Immunoglobulin superfamily containing leucine-rich repeat protein (Islr) in Rattus norvegicus [B1H232]

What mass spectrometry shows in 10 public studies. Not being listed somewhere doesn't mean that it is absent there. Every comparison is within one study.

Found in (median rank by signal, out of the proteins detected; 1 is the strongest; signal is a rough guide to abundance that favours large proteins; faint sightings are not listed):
  urine; rank 620 of 1900 (1 study)
  cerebrospinal fluid; rank 640 of 990 (1 study)
  bone marrow mesenchymal stromal cells; rank 2800 of 7300 (1 study)
  RCS cells; rank 2100 of 3400 (1 study)
  lung; rank 3300 of 7600 (2 studies, 3200 to 3300)
  trigeminal ganglion; rank 2600 of 4800 (1 study)
  kidney; rank 3800 of 7300 (3 studies, 3400 to 5300)
  spinal cord; rank 4500 of 7100 (1 study)
  neurointermediate lobe of pituitary; rank 4800 of 7800 (1 study)